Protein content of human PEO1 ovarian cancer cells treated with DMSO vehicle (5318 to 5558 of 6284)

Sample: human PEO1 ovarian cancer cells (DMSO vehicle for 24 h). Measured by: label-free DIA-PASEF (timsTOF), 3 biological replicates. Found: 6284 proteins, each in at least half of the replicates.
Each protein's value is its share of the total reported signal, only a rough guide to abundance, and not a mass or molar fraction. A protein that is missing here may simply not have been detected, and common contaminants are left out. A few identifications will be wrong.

- DDR1 – Epithelial discoidin domain-containing receptor 1 [Q08345] [15 ppm]
- PACS1 – Phosphofurin acidic cluster sorting protein 1 [Q6VY07] [15 ppm]
- CEBPG – CCAAT/enhancer-binding protein gamma [P53567] [15 ppm]
- LZIC – Protein LZIC [Q8WZA0] [15 ppm]
- TM7SF3 – Transmembrane 7 superfamily member 3 [Q9NS93] [15 ppm]
- DPH6 – Diphthine--ammonia ligase [Q7L8W6] [15 ppm]
- ITPK1 – Inositol-tetrakisphosphate 1-kinase [Q13572] [15 ppm]
- CSNK1G1 – Casein kinase I isoform gamma-1 [Q9HCP0] [15 ppm]
- SDHAF3 – Succinate dehydrogenase assembly factor 3, mitochondrial [Q9NRP4] [15 ppm]
- UQCC5 – Ubiquinol-cytochrome c reductase complex assembly factor 5 [Q8WVI0] [15 ppm]
- MRPL36 – Large ribosomal subunit protein bL36m [Q9P0J6] [15 ppm]
- CNOT3 – CCR4-NOT transcription complex subunit 3 [O75175] [15 ppm]
- ANKRD50 – Ankyrin repeat domain-containing protein 50 [Q9ULJ7] [15 ppm]
- RAB6B – Ras-related protein Rab-6B [Q9NRW1] [15 ppm]
- PTGIS – Prostacyclin synthase [Q16647] [15 ppm]
- PIGN – GPI ethanolamine phosphate transferase 1 [O95427] [15 ppm]
- GFUS – GDP-L-fucose synthase [Q13630] [15 ppm]
- CCDC97 – Coiled-coil domain-containing protein 97 [Q96F63] [15 ppm]
- SNF8 – Vacuolar-sorting protein SNF8 [Q96H20] [15 ppm]
- DYNLRB1 – Dynein light chain roadblock-type 1 [Q9NP97] [15 ppm]
- SIPA1L1 – Signal-induced proliferation-associated 1-like protein 1 [O43166] [15 ppm]
- TBC1D22A – TBC1 domain family member 22A [Q8WUA7] [15 ppm]
- TRPM7 – Transient receptor potential cation channel subfamily M member 7 [Q96QT4] [15 ppm]
- CYTH3 – Cytohesin-3 [O43739] [15 ppm]
- TRAPPC12 – Trafficking protein particle complex subunit 12 [Q8WVT3] [15 ppm]
- NR3C1 – Glucocorticoid receptor [P04150] [15 ppm]
- RC3H2 – Roquin-2 [Q9HBD1] [15 ppm]
- FGFR1OP2 – FGFR1 oncogene partner 2 [Q9NVK5] [15 ppm]
- USP6NL – USP6 N-terminal-like protein [Q92738] [15 ppm]
- TGS1 – Trimethylguanosine synthase [Q96RS0] [15 ppm]
- THYN1 – Thymocyte nuclear protein 1 [Q9P016] [15 ppm]
- SMARCAL1 – SWI/SNF-related matrix-associated actin-dependent regulator of chromatin subfamily A-like protein 1 [Q9NZC9] [15 ppm]
- NCK1 – SH2/SH3 adapter protein NCK1 [P16333] [15 ppm]
- TOR4A – Torsin-4A [Q9NXH8] [15 ppm]
- SGF29 – SAGA-associated factor 29 [Q96ES7] [15 ppm]
- POLD3 – DNA polymerase delta subunit 3 [Q15054] [15 ppm]
- AKT2 – RAC-beta serine/threonine-protein kinase [P31751] [15 ppm]
- FADD – FAS-associated death domain protein [Q13158] [15 ppm]
- C12orf57 – Protein C10 [Q99622] [15 ppm]
- ARSA – Arylsulfatase A [P15289] [15 ppm]
- ALG10/ALG10B – Dol-P-Glc:Glc(2)Man(9)GlcNAc(2)-PP-Dol alpha-1,2-glucosyltransferase [Q5BKT4] [15 ppm]
- DNAJC25 – DnaJ homolog subfamily C member 25 [Q9H1X3] [15 ppm]
- NPAT – Protein NPAT [Q14207] [15 ppm]
- POSTN – Periostin [Q15063] [15 ppm]
- RPAP2 – Putative RNA polymerase II subunit B1 CTD phosphatase RPAP2 [Q8IXW5] [15 ppm]
- XPO7 – Exportin-7 [Q9UIA9] [15 ppm]
- USP48 – Ubiquitin carboxyl-terminal hydrolase 48 [Q86UV5] [15 ppm]
- ARHGEF5 – Rho guanine nucleotide exchange factor 5 [Q12774] [15 ppm]
- TENM3 – Teneurin-3 [Q9P273] [15 ppm]
- SPAG7 – Sperm-associated antigen 7 [O75391] [15 ppm]
- NIPSNAP3B – Protein NipSnap homolog 3B [Q9BS92] [15 ppm]
- ZBTB43 – Zinc finger and BTB domain-containing protein 43 [O43298] [15 ppm]
- LIFR – Leukemia inhibitory factor receptor [P42702] [15 ppm]
- PTX3 – Pentraxin-related protein PTX3 [P26022] [15 ppm]
- ZWINT – Outer kinetochore KNL1 complex subunit ZWINT [O95229] [15 ppm]
- PANK4 – 4'-phosphopantetheine phosphatase [Q9NVE7] [15 ppm]
- ELOA – Elongin-A [Q14241] [15 ppm]
- PHF20L1 – PHD finger protein 20-like protein 1 [A8MW92] [15 ppm]
- DNM1 – Dynamin-1 [Q05193] [15 ppm]
- STARD3NL – STARD3 N-terminal-like protein [O95772] [15 ppm]
- RASSF7 – Ras association domain-containing protein 7 [Q02833] [15 ppm]
- CFAP36 – Cilia- and flagella-associated protein 36 [Q96G28] [15 ppm]
- SMURF2 – E3 ubiquitin-protein ligase SMURF2 [Q9HAU4] [15 ppm]
- TRAPPC13 – Trafficking protein particle complex subunit 13 [A5PLN9] [15 ppm]
- ENTPD5 – Nucleoside diphosphate phosphatase ENTPD5 [O75356] [15 ppm]
- MTRR – Methionine synthase reductase [Q9UBK8] [15 ppm]
- HYPK – Huntingtin-interacting protein K [Q9NX55] [15 ppm]
- MTERF1 – Transcription termination factor 1, mitochondrial [Q99551] [15 ppm]
- TPD52L1 – Tumor protein D53 [Q16890] [15 ppm]
- CDC123 – Translation initiation factor eIF2 assembly protein [O75794] [15 ppm]
- ATXN3 – Ataxin-3 [P54252] [15 ppm]
- NUDT12 – NAD-capped RNA hydrolase NUDT12 [Q9BQG2] [15 ppm]
- PRTFDC1 – Phosphoribosyltransferase domain-containing protein 1 [Q9NRG1] [15 ppm]
- KCTD14 – BTB/POZ domain-containing protein KCTD14 [Q9BQ13] [15 ppm]
- FCHSD2 – F-BAR and double SH3 domains protein 2 [O94868] [15 ppm]
- DYRK1A – Dual specificity tyrosine-phosphorylation-regulated kinase 1A [Q13627] [15 ppm]
- MSI2 – RNA-binding protein Musashi homolog 2 [Q96DH6] [15 ppm]
- DDX59 – Probable ATP-dependent RNA helicase DDX59 [Q5T1V6] [15 ppm]
- TUT1 – Speckle targeted PIP5K1A-regulated poly(A) polymerase [Q9H6E5] [15 ppm]
- ANKRD27 – Ankyrin repeat domain-containing protein 27 [Q96NW4] [14 ppm]
- CCNDBP1 – Cyclin-D1-binding protein 1 [O95273] [14 ppm]
- C3orf38 – Uncharacterized protein C3orf38 [Q5JPI3] [14 ppm]
- UNC13D – Protein unc-13 homolog D [Q70J99] [14 ppm]
- RAD51AP1 – RAD51-associated protein 1 [Q96B01] [14 ppm]
- POLR1F – DNA-directed RNA polymerase I subunit RPA43 [Q3B726] [14 ppm]
- KLC4 – Kinesin light chain 4 [Q9NSK0] [14 ppm]
- CACNA2D1 – Voltage-dependent calcium channel subunit alpha-2/delta-1 [P54289] [14 ppm]
- ALKBH7 – Alpha-ketoglutarate-dependent dioxygenase alkB homolog 7, mitochondrial [Q9BT30] [14 ppm]
- ACP6 – Lysophosphatidic acid phosphatase type 6 [Q9NPH0] [14 ppm]
- GM2A – Ganglioside GM2 activator [P17900] [14 ppm]
- TTF1 – Transcription termination factor 1 [Q15361] [14 ppm]
- NR2F6 – Nuclear receptor subfamily 2 group F member 6 [P10588] [14 ppm]
- EIF4ENIF1 – Eukaryotic translation initiation factor 4E transporter [Q9NRA8] [14 ppm]
- TLR3 – Toll-like receptor 3 [O15455] [14 ppm]
- SLC39A7 – Zinc transporter SLC39A7 [Q92504] [14 ppm]
- PARG – Poly(ADP-ribose) glycohydrolase [Q86W56] [14 ppm]
- DR1 – Protein Dr1 [Q01658] [14 ppm]
- STK39 – STE20/SPS1-related proline-alanine-rich protein kinase [Q9UEW8] [14 ppm]
- MANEAL – Glycoprotein endo-alpha-1,2-mannosidase-like protein [Q5VSG8] [14 ppm]
- RBMS2 – RNA-binding motif, single-stranded-interacting protein 2 [Q15434] [14 ppm]
- AK6 – Adenylate kinase isoenzyme 6 [Q9Y3D8] [14 ppm]
- BNIP3 – BCL2/adenovirus E1B 19 kDa protein-interacting protein 3 [Q12983] [14 ppm]
- NEK7 – Serine/threonine-protein kinase Nek7 [Q8TDX7] [14 ppm]
- HDHD2 – Haloacid dehalogenase-like hydrolase domain-containing protein 2 [Q9H0R4] [14 ppm]
- SERPINE2 – Glia-derived nexin [P07093] [14 ppm]
- VKORC1 – Vitamin K epoxide reductase complex subunit 1 [Q9BQB6] [14 ppm]
- TLCD4 – TLC domain-containing protein 4 [Q96MV1] [14 ppm]
- SETDB1 – Histone-lysine N-methyltransferase SETDB1 [Q15047] [14 ppm]
- RAF1 – RAF proto-oncogene serine/threonine-protein kinase [P04049] [14 ppm]
- ASXL2 – Putative Polycomb group protein ASXL2 [Q76L83] [14 ppm]
- ASCC2 – Activating signal cointegrator 1 complex subunit 2 [Q9H1I8] [14 ppm]
- POLR3H – DNA-directed RNA polymerase III subunit RPC8 [Q9Y535] [14 ppm]
- HEBP2 – Heme-binding protein 2 [Q9Y5Z4] [14 ppm]
- SMN1 – Survival motor neuron protein [Q16637] [14 ppm]
- SHKBP1 – SH3KBP1-binding protein 1 [Q8TBC3] [14 ppm]
- CERCAM – Inactive glycosyltransferase 25 family member 3 [Q5T4B2] [14 ppm]
- TCAF1 – TRPM8 channel-associated factor 1 [Q9Y4C2] [14 ppm]
- PDE6D – Retinal rod rhodopsin-sensitive cGMP 3',5'-cyclic phosphodiesterase subunit delta [O43924] [14 ppm]
- FOXA1 – Hepatocyte nuclear factor 3-alpha [P55317] [14 ppm]
- ARHGAP5 – Rho GTPase-activating protein 5 [Q13017] [14 ppm]
- BUD23 – 18S rRNA (guanine-N(7))-methyltransferase [O43709] [14 ppm]
- BIRC6 – Dual E2 ubiquitin-conjugating enzyme/E3 ubiquitin-protein ligase BIRC6 [Q9NR09] [14 ppm]
- BTN2A1 – Butyrophilin subfamily 2 member A1 [Q7KYR7] [14 ppm]
- USP11 – Ubiquitin carboxyl-terminal hydrolase 11 [P51784] [14 ppm]
- BSPRY – B box and SPRY domain-containing protein [Q5W0U4] [14 ppm]
- LTV1 – Protein LTV1 homolog [Q96GA3] [14 ppm]
- CHD6 – Chromodomain-helicase-DNA-binding protein 6 [Q8TD26] [14 ppm]
- RBPMS – RNA-binding protein with multiple splicing [Q93062] [14 ppm]
- NUMBL – Numb-like protein [Q9Y6R0] [14 ppm]
- MMP15 – Matrix metalloproteinase-15 [P51511] [14 ppm]
- CTTNBP2NL – CTTNBP2 N-terminal-like protein [Q9P2B4] [14 ppm]
- DROSHA – Ribonuclease 3 [Q9NRR4] [14 ppm]
- FNBP1 – Formin-binding protein 1 [Q96RU3] [14 ppm]
- OTUD6B – Deubiquitinase OTUD6B [Q8N6M0] [14 ppm]
- RAMAC – RNA guanine-N7 methyltransferase activating subunit [Q9BTL3] [14 ppm]
- DTX3L – E3 ubiquitin-protein ligase DTX3L [Q8TDB6] [14 ppm]
- MED28 – Mediator of RNA polymerase II transcription subunit 28 [Q9H204] [14 ppm]
- DGUOK – Deoxyguanosine kinase, mitochondrial [Q16854] [14 ppm]
- MBD4 – Methyl-CpG-binding domain protein 4 [O95243] [14 ppm]
- CDK4 – Cyclin-dependent kinase 4 [P11802] [14 ppm]
- AKAP9 – A-kinase anchor protein 9 [Q99996] [14 ppm]
- LIG1 – DNA ligase 1 [P18858] [14 ppm]
- TRIM32 – E3 ubiquitin-protein ligase TRIM32 [Q13049] [14 ppm]
- MLST8 – Target of rapamycin complex subunit LST8 [Q9BVC4] [14 ppm]
- TUBA1A – Tubulin alpha-1A chain [Q71U36] [14 ppm]
- SH3KBP1 – SH3 domain-containing kinase-binding protein 1 [Q96B97] [14 ppm]
- MPP2 – MAGUK p55 subfamily member 2 [Q14168] [14 ppm]
- ZCRB1 – Zinc finger CCHC-type and RNA-binding motif-containing protein 1 [Q8TBF4] [14 ppm]
- KAT2A – Histone acetyltransferase KAT2A [Q92830] [14 ppm]
- RNASEH2B – Ribonuclease H2 subunit B [Q5TBB1] [14 ppm]
- SUV39H2 – Histone-lysine N-methyltransferase SUV39H2 [Q9H5I1] [14 ppm]
- C8orf33 – UPF0488 protein C8orf33 [Q9H7E9] [14 ppm]
- PLGRKT – Plasminogen receptor (KT) [Q9HBL7] [14 ppm]
- TMEM186 – Transmembrane protein 186 [Q96B77] [14 ppm]
- ZNF579 – Zinc finger protein 579 [Q8NAF0] [14 ppm]
- WBP2 – WW domain-binding protein 2 [Q969T9] [14 ppm]
- SLC2A3 – Solute carrier family 2, facilitated glucose transporter member 3 [P11169] [14 ppm]
- PRKAR1B – cAMP-dependent protein kinase type I-beta regulatory subunit [P31321] [14 ppm]
- PCIF1 – mRNA (2'-O-methyladenosine-N(6)-)-methyltransferase [Q9H4Z3] [14 ppm]
- SURF2 – Surfeit locus protein 2 [Q15527] [14 ppm]
- PTGS1 – Prostaglandin G/H synthase 1 [P23219] [14 ppm]
- HYI – Putative hydroxypyruvate isomerase [Q5T013] [14 ppm]
- MTM1 – Myotubularin [Q13496] [14 ppm]
- SCNM1 – Sodium channel modifier 1 [Q9BWG6] [14 ppm]
- FRMD8 – FERM domain-containing protein 8 [Q9BZ67] [14 ppm]
- MAP2K7 – Dual specificity mitogen-activated protein kinase kinase 7 [O14733] [14 ppm]
- METTL3 – N(6)-adenosine-methyltransferase catalytic subunit METTL3 [Q86U44] [14 ppm]
- ZNF740 – Zinc finger protein 740 [Q8NDX6] [14 ppm]
- RPS6KB1 – Ribosomal protein S6 kinase beta-1 [P23443] [14 ppm]
- KANK2 – KN motif and ankyrin repeat domain-containing protein 2 [Q63ZY3] [14 ppm]
- POP4 – Ribonuclease P protein subunit p29 [O95707] [14 ppm]
- NFYA – Nuclear transcription factor Y subunit alpha [P23511] [14 ppm]
- DHRS13 – Dehydrogenase/reductase SDR family member 13 [Q6UX07] [14 ppm]
- NFKB1 – Nuclear factor NF-kappa-B p105 subunit [P19838] [14 ppm]
- ANKH – Mineralization regulator ANKH [Q9HCJ1] [14 ppm]
- OSBPL2 – Oxysterol-binding protein-related protein 2 [Q9H1P3] [13 ppm]
- ZCCHC9 – Zinc finger CCHC domain-containing protein 9 [Q8N567] [13 ppm]
- ITGA1 – Integrin alpha-1 [P56199] [13 ppm]
- TMEM132A – Transmembrane protein 132A [Q24JP5] [13 ppm]
- EPS8L1 – Epidermal growth factor receptor kinase substrate 8-like protein 1 [Q8TE68] [13 ppm]
- ETV6 – Transcription factor ETV6 [P41212] [13 ppm]
- INO80E – INO80 complex subunit E [Q8NBZ0] [13 ppm]
- C1orf198 – Uncharacterized protein C1orf198 [Q9H425] [13 ppm]
- GSTM2 – Glutathione S-transferase Mu 2 [P28161] [13 ppm]
- ZNF324/ZNF324B – Zinc finger protein 324A [O75467] [13 ppm]
- SLC25A35 – Solute carrier family 25 member 35 [Q3KQZ1] [13 ppm]
- ZNF668 – Zinc finger protein 668 [Q96K58] [13 ppm]
- JMY – Junction-mediating and -regulatory protein [Q8N9B5] [13 ppm]
- FBXO7 – F-box only protein 7 [Q9Y3I1] [13 ppm]
- LIMD1 – LIM domain-containing protein 1 [Q9UGP4] [13 ppm]
- GLMN – Glomulin [Q92990] [13 ppm]
- MKLN1 – Muskelin [Q9UL63] [13 ppm]
- ALG12 – Dol-P-Man:Man(7)GlcNAc(2)-PP-Dol alpha-1,6-mannosyltransferase [Q9BV10] [13 ppm]
- CCNH – Cyclin-H [P51946] [13 ppm]
- AIDA – Axin interactor, dorsalization-associated protein [Q96BJ3] [13 ppm]
- MED22 – Mediator of RNA polymerase II transcription subunit 22 [Q15528] [13 ppm]
- FKBP15 – FK506-binding protein 15 [Q5T1M5] [13 ppm]
- GRHL2 – Grainyhead-like protein 2 homolog [Q6ISB3] [13 ppm]
- MEAF6 – Chromatin modification-related protein MEAF6 [Q9HAF1] [13 ppm]
- CPPED1 – Serine/threonine-protein phosphatase CPPED1 [Q9BRF8] [13 ppm]
- MRPL52 – Large ribosomal subunit protein mL52 [Q86TS9] [13 ppm]
- ERCC2 – General transcription and DNA repair factor IIH helicase subunit XPD [P18074] [13 ppm]
- TNPO2 – Transportin-2 [O14787] [13 ppm]
- CLN5 – Bis(monoacylglycero)phosphate synthase CLN5 [O75503] [13 ppm]
- TMA7 – Translation machinery-associated protein 7 [Q9Y2S6] [13 ppm]
- SLC9A8 – Sodium/hydrogen exchanger 8 [Q9Y2E8] [13 ppm]
- THUMPD1 – THUMP domain-containing protein 1 [Q9NXG2] [13 ppm]
- MAN2A2 – Alpha-mannosidase 2x [P49641] [13 ppm]
- INPP5B – Type II inositol 1,4,5-trisphosphate 5-phosphatase [P32019] [13 ppm]
- GSDMD – Gasdermin-D [P57764] [13 ppm]
- PARP12 – Protein mono-ADP-ribosyltransferase PARP12 [Q9H0J9] [13 ppm]
- NFRKB – Nuclear factor related to kappa-B-binding protein [Q6P4R8] [13 ppm]
- CEP78 – Centrosomal protein of 78 kDa [Q5JTW2] [13 ppm]
- ACAP2 – Arf-GAP with coiled-coil, ANK repeat and PH domain-containing protein 2 [Q15057] [13 ppm]
- SAC3D1 – SAC3 domain-containing protein 1 [A6NKF1] [13 ppm]
- EXOC6 – Exocyst complex component 6 [Q8TAG9] [13 ppm]
- FKRP – Ribitol 5-phosphate transferase FKRP [Q9H9S5] [13 ppm]
- DUS2 – tRNA-dihydrouridine(20) synthase [NAD(P)+]-like [Q9NX74] [13 ppm]
- TNS1 – Tensin-1 [Q9HBL0] [13 ppm]
- CUL7 – Cullin-7 [Q14999] [13 ppm]
- TMEM231 – Transmembrane protein 231 [Q9H6L2] [13 ppm]
- MED18 – Mediator of RNA polymerase II transcription subunit 18 [Q9BUE0] [13 ppm]
- CDK7 – Cyclin-dependent kinase 7 [P50613] [13 ppm]
- TCF4 – Transcription factor 4 [P15884] [13 ppm]
- ZNHIT1 – Zinc finger HIT domain-containing protein 1 [O43257] [13 ppm]
- CD63 – CD63 antigen [P08962] [13 ppm]
- MAVS – Mitochondrial antiviral-signaling protein [Q7Z434] [13 ppm]
- RNASEH2C – Ribonuclease H2 subunit C [Q8TDP1] [13 ppm]
- C2orf49 – Ashwin [Q9BVC5] [13 ppm]
- NCOA6 – Nuclear receptor coactivator 6 [Q14686] [13 ppm]
- PHRF1 – PHD and RING finger domain-containing protein 1 [Q9P1Y6] [13 ppm]
- CALB1 – Calbindin [P05937] [13 ppm]
- GPALPP1 – GPALPP motifs-containing protein 1 [Q8IXQ4] [13 ppm]
- ETS1 – Protein C-ets-1 [P14921] [13 ppm]
- HEATR5B – HEAT repeat-containing protein 5B [Q9P2D3] [13 ppm]
- SHOC2 – Leucine-rich repeat protein SHOC-2 [Q9UQ13] [13 ppm]
- FGD4 – FYVE, RhoGEF and PH domain-containing protein 4 [Q96M96] [13 ppm]
- MIOS – GATOR2 complex protein MIOS [Q9NXC5] [13 ppm]
- SATB2 – DNA-binding protein SATB2 [Q9UPW6] [13 ppm]
- TACC3 – Transforming acidic coiled-coil-containing protein 3 [Q9Y6A5] [13 ppm]
- C19orf25 – UPF0449 protein C19orf25 [Q9UFG5] [13 ppm]